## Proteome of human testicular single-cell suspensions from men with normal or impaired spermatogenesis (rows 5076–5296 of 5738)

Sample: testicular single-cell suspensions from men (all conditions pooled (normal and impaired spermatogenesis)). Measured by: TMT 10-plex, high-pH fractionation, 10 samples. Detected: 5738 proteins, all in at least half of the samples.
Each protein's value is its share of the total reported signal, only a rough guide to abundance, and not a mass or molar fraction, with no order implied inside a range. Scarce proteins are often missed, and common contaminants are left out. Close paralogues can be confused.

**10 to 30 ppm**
- A2M/PZP (Alpha-2-macroglobulin)
- ABCA5 (Cholesterol transporter ABCA5)
- ABHD11 (sn-1-specific diacylglycerol lipase ABHD11)
- ACY1 (Aminoacylase-1)
- AKAP10 (A-kinase anchor protein 10, mitochondrial)
- AKAP9 (A-kinase anchor protein 9)
- AKT1 (RAC-alpha serine/threonine-protein kinase)
- AKTIP (AKT-interacting protein)
- ALPL (Alkaline phosphatase, tissue-nonspecific isozyme)
- ANKMY2 (Ankyrin repeat and MYND domain-containing protein 2)
- ARMC9 (LisH domain-containing protein ARMC9)
- ARMCX3 (Armadillo repeat-containing X-linked protein 3)
- ARSB (Arylsulfatase B)
- ATP11C (Phospholipid-transporting ATPase IG)
- ATP2C1 (Calcium-transporting ATPase type 2C member 1)
- ATP6V1F (V-type proton ATPase subunit F)
- ATP9A (Probable phospholipid-transporting ATPase IIA)
- BBS9 (Protein PTHB1)
- BCAT1 (Branched-chain-amino-acid aminotransferase, cytosolic)
- BCL7A (B-cell CLL/lymphoma 7 protein family member A)
- BICD2 (Protein bicaudal D homolog 2)
- BRCC3 (Lys-63-specific deubiquitinase BRCC36)
- BYSL (Bystin)
- C11orf97 (Uncharacterized protein C11orf97)
- C2orf76 (UPF0538 protein C2orf76)
- C9orf78 (Splicing factor C9orf78)
- CACUL1 (CDK2-associated and cullin domain-containing protein 1)
- CAMKK1 (Calcium/calmodulin-dependent protein kinase kinase 1)
- CAMLG (Guided entry of tail-anchored proteins factor CAMLG)
- CCDC13 (Coiled-coil domain-containing protein 13)
- CCDC43 (Coiled-coil domain-containing protein 43)
- CD55 (Complement decay-accelerating factor)
- CENPE (Centromere-associated protein E)
- CENPF (Centromere protein F)
- CFAP206 (Cilia- and flagella-associated protein 206)
- CFAP251 (Cilia- and flagella-associated protein 251)
- CHD1 (Chromodomain-helicase-DNA-binding protein 1)
- CHEK2 (Serine/threonine-protein kinase Chk2)
- CHKA (Choline kinase alpha)
- CHPF (Chondroitin sulfate synthase 2)
- CHTF18 (Chromosome transmission fidelity protein 18 homolog)
- COMMD10 (COMM domain-containing protein 10)
- COPZ2 (Coatomer subunit zeta-2)
- CYBB (NADPH oxidase 2)
- DAXX (Death domain-associated protein 6)
- DCAF12 (DDB1- and CUL4-associated factor 12)
- DCAF13 (DDB1- and CUL4-associated factor 13)
- DCAF8 (DDB1- and CUL4-associated factor 8)
- DDX56 (Probable ATP-dependent RNA helicase DDX56)
- DDX60 (Probable ATP-dependent RNA helicase DDX60)
- DIMT1 (Dimethyladenosine transferase)
- DNAH12 (Dynein axonemal heavy chain 12)
- EHMT1 (Histone-lysine N-methyltransferase EHMT1)
- EHMT2 (Histone-lysine N-methyltransferase EHMT2)
- EIF4EBP2 (Eukaryotic translation initiation factor 4E-binding protein 2)
- ELP5 (Elongator complex protein 5)
- EPX (Eosinophil peroxidase)
- ERCC4 (DNA repair endonuclease XPF)
- FAM221A (Protein FAM221A)
- FAM98C (Protein FAM98C)
- FBLN1 (Fibulin-1)
- FCGRT (IgG receptor FcRn large subunit p51)
- FOXG1 (Forkhead box protein G1)
- FRYL (Protein furry homolog-like)
- GAB1 (GRB2-associated-binding protein 1)
- GABARAP/GABARAPL1 (Gamma-aminobutyric acid receptor-associated protein)
- GDPGP1 (GDP-D-glucose phosphorylase 1)
- GIGYF1 (GRB10-interacting GYF protein 1)
- GIMAP4 (GTPase IMAP family member 4)
- GMPR2 (GMP reductase 2)
- GPN1 (GPN-loop GTPase 1)
- GPR107 (Protein GPR107)
- GRK2 (Beta-adrenergic receptor kinase 1)
- GTF2H2C/GTF2H2 (General transcription factor IIH subunit 2-like protein)
- HECTD3 (E3 ubiquitin-protein ligase HECTD3)
- HENMT1 (Small RNA 2'-O-methyltransferase)
- HLA-DQA1/HLA-DQA2 (HLA class II histocompatibility antigen, DQ alpha 1 chain)
- HS2ST1 (Heparan sulfate 2-O-sulfotransferase 1)
- IGBP1 (Immunoglobulin-binding protein 1)
- IGSF1 (Immunoglobulin superfamily member 1)
- IL33 (Interleukin-33)
- ITM2B (Integral membrane protein 2B)
- KASH5 (Protein KASH5)
- KIAA1755 (Uncharacterized protein KIAA1755)
- KIF15 (Kinesin-like protein KIF15)
- KIF9 (Kinesin-like protein KIF9)
- KMT2B (Histone-lysine N-methyltransferase 2B)
- KNOP1 (Lysine-rich nucleolar protein 1)
- KTI12 (Protein KTI12 homolog)
- LAGE3 (EKC/KEOPS complex subunit LAGE3)
- LAMA2 (Laminin subunit alpha-2)
- LAMB1 (Laminin subunit beta-1)
- LAMTOR5 (Ragulator complex protein LAMTOR5)
- LGALS8 (Galectin-8)
- LIN9 (Protein lin-9 homolog)
- LMTK2 (Serine/threonine-protein kinase LMTK2)
- LRRC8D (Volume-regulated anion channel subunit LRRC8D)
- LSM3 (U6 snRNA-associated Sm-like protein LSm3)
- LUZP4 (Leucine zipper protein 4)
- LY6K (Lymphocyte antigen 6K)
- LYST (Lysosomal-trafficking regulator)
- MACROD2 (ADP-ribose glycohydrolase MACROD2)
- MAPK12 (Mitogen-activated protein kinase 12)
- MAZ/VEZF1/PATZ1 (Myc-associated zinc finger protein)
- MCEE (Methylmalonyl-CoA epimerase, mitochondrial)
- MCMBP (Mini-chromosome maintenance complex-binding protein)
- MCUR1 (Mitochondrial calcium uniporter regulator 1)
- MED27 (Mediator of RNA polymerase II transcription subunit 27)
- MEN1 (Menin)
- METTL2B/METTL2A (tRNA N(3)-cytidine methyltransferase METTL2B)
- MIEF1 (Mitochondrial dynamics protein MIEF1)
- MIER1 (Mesoderm induction early response protein 1)
- MIF4GD (MIF4G domain-containing protein)
- MINDY4 (Probable ubiquitin carboxyl-terminal hydrolase MINDY-4)
- MOCS2 (Molybdopterin synthase catalytic subunit)
- MPDZ (Multiple PDZ domain protein)
- MRPL43 (Large ribosomal subunit protein mL43)
- MRPS28 (Small ribosomal subunit protein bS1m)
- MRPS6 (Small ribosomal subunit protein bS6m)
- MSL1 (Male-specific lethal 1 homolog)
- MSL3B/MSL3 (MSL complex subunit 3B)
- MT-ND5 (NADH-ubiquinone oxidoreductase chain 5)
- MTMR1 (Phosphatidylinositol-3-phosphate phosphatase MTMR1)
- MTMR3 (Phosphatidylinositol-3,5-bisphosphate 3-phosphatase MTMR3)
- MYO7A (Unconventional myosin-VIIa)
- MYOZ3 (Myozenin-3)
- NAA11 (N-alpha-acetyltransferase 11)
- NAA30 (N-alpha-acetyltransferase 30)
- NCAPG2 (Condensin-2 complex subunit G2)
- NEFH (Neurofilament heavy polypeptide)
- NFRKB (Nuclear factor related to kappa-B-binding protein)
- NLE1 (Notchless protein homolog 1)
- NSMCE1 (Non-structural maintenance of chromosomes element 1 homolog)
- NT5C1B/NT5C1A (Cytosolic 5'-nucleotidase 1B)
- NUP42 (Nucleoporin NUP42)
- NXF3 (Nuclear RNA export factor 3)
- PALS1 (Protein PALS1)
- PARL (Presenilin-associated rhomboid-like protein, mitochondrial)
- PCK2 (Phosphoenolpyruvate carboxykinase [GTP], mitochondrial)
- PENK (Proenkephalin-A)
- PFDN4 (Prefoldin subunit 4)
- PFN3 (Profilin-3)
- PHF21A (PHD finger protein 21A)
- PIGN (GPI ethanolamine phosphate transferase 1)
- PIGO (GPI ethanolamine phosphate transferase 3, catalytic subunit)
- PIK3R1 (Phosphatidylinositol 3-kinase regulatory subunit alpha)
- PISD (Phosphatidylserine decarboxylase proenzyme, mitochondrial)
- PKP4 (Plakophilin-4)
- PLCL2 (Inactive phospholipase C-like protein 2)
- PPP1R1B (Protein phosphatase 1 regulatory subunit 1B)
- PPP2R5C (Serine/threonine-protein phosphatase 2A 56 kDa regulatory subunit gamma isoform)
- PPP4R3B (Serine/threonine-protein phosphatase 4 regulatory subunit 3B)
- PRKCI (Protein kinase C iota type)
- PRM3 (Protamine-3)
- PRORP (Mitochondrial ribonuclease P catalytic subunit)
- QPRT (Nicotinate-nucleotide pyrophosphorylase [carboxylating])
- RABIF (Guanine nucleotide exchange factor MSS4)
- REC8 (Meiotic recombination protein REC8 homolog)
- REXO1 (RNA exonuclease 1 homolog)
- RILPL1 (RILP-like protein 1)
- RLF (Zinc finger protein Rlf)
- RNF146 (E3 ubiquitin-protein ligase RNF146)
- RUFY2 (RUN and FYVE domain-containing protein 2)
- RWDD2A (RWD domain-containing protein 2A)
- SCAF11 (Protein SCAF11)
- SCYL3 (Protein-associating with the carboxyl-terminal domain of ezrin)
- SELENOK (Selenoprotein K)
- SFR1 (Swi5-dependent recombination DNA repair protein 1 homolog)
- SHPK (Sedoheptulokinase)
- SIKE1 (Suppressor of IKBKE 1)
- SIRT5 (NAD-dependent protein deacylase sirtuin-5, mitochondrial)
- SKA1 (SKA complex subunit 1)
- SLC30A1 (Proton-coupled zinc antiporter SLC30A1)
- SLC9A6 (Sodium/hydrogen exchanger 6)
- SMYD3 (Histone-lysine N-methyltransferase SMYD3)
- SORCS2 (VPS10 domain-containing receptor SorCS2)
- SP2 (Transcription factor Sp2)
- SPANXB1 (Sperm protein associated with the nucleus on the X chromosome B1)
- SPATA24 (Spermatogenesis-associated protein 24)
- SPATS2L (SPATS2-like protein)
- SPPL2B (Signal peptide peptidase-like 2B)
- STK11IP (Serine/threonine-protein kinase 11-interacting protein)
- SVIP/CCDC194 (Small VCP/p97-interacting protein)
- TBCK (TBC domain-containing protein kinase-like protein)
- TCEA2 (Transcription elongation factor A protein 2)
- TEPSIN (AP-4 complex accessory subunit Tepsin)
- TEX13D (Testis-expressed protein 13D)
- TGS1 (Trimethylguanosine synthase)
- TMA16 (Translation machinery-associated protein 16)
- TMCO5A (Transmembrane and coiled-coil domain-containing protein 5A)
- TMEM135 (Transmembrane protein 135)
- TMEM247 (Transmembrane protein 247)
- TMEM9B (Transmembrane protein 9B)
- TPD52L1 (Tumor protein D53)
- TRAPPC9 (Trafficking protein particle complex subunit 9)
- TRIM3/TRIM2 (Tripartite motif-containing protein 3)
- TRMT112 (Multifunctional methyltransferase subunit TRM112-like protein)
- TTF2 (Transcription termination factor 2)
- TUBGCP5 (Gamma-tubulin complex component 5)
- UBE2S (Ubiquitin-conjugating enzyme E2 S)
- UBTD1/UBTD2 (Ubiquitin domain-containing protein 1)
- UHRF2 (E3 ubiquitin-protein ligase UHRF2)
- UROD (Uroporphyrinogen decarboxylase)
- USP31 (Ubiquitin carboxyl-terminal hydrolase 31)
- UTP25 (U3 small nucleolar RNA-associated protein 25 homolog)
- UXS1 (UDP-glucuronic acid decarboxylase 1)
- UXT (Protein UXT)
- VAV2 (Guanine nucleotide exchange factor VAV2)
- VPS35L (VPS35 endosomal protein-sorting factor-like)
- VPS36 (Vacuolar protein-sorting-associated protein 36)
- WBP4 (WW domain-binding protein 4)
- WDR46 (WD repeat-containing protein 46)
- WDR54 (WD repeat-containing protein 54)
- WRN (Bifunctional 3'-5' exonuclease/ATP-dependent helicase WRN)
- XPNPEP3 (Xaa-Pro aminopeptidase 3)
- YIF1A (Protein YIF1A)
- ZCRB1 (Zinc finger CCHC-type and RNA-binding motif-containing protein 1)
- ZFYVE9 (Zinc finger FYVE domain-containing protein 9)
- ZNF148 (Zinc finger protein 148)
- ZNF646 (Zinc finger protein 646)
- ZSCAN18 (Zinc finger and SCAN domain-containing protein 18)